## GON7 (EKC/KEOPS complex subunit GON7) in Sus scrofa [P0C8B5]

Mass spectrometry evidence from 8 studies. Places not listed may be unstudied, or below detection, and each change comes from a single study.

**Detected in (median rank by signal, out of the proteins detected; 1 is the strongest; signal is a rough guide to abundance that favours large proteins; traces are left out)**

pancreas	no. 1800 of 6500 (2 studies, 1200 to 2500)
longissimus dorsi muscle	no. 2000 of 5100 (1 study)
heart left ventricle	no. 1800 of 3500 (1 study)
liver	no. 2400 of 5600 (1 study)
lung	no. 2400 of 4600 (1 study)
left ventricle	no. 2700 of 5000 (1 study)
right ventricle	no. 2900 of 5000 (1 study)
left atrium	no. 2900 of 5200 (1 study)
pancreatic ductal organoids	no. 3700 of 8300 (1 study)
right atrium	no. 3200 of 5200 (1 study)

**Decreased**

6 months vs 0 months old, large-body Lijiang pigs [longissimus dorsi muscle of large-body Lijiang pigs]: 1.8× (n=3)
6 months vs 0 months old, small-body Lijiang pigs [longissimus dorsi muscle of small-body Lijiang pigs]: 1.9× (n=3)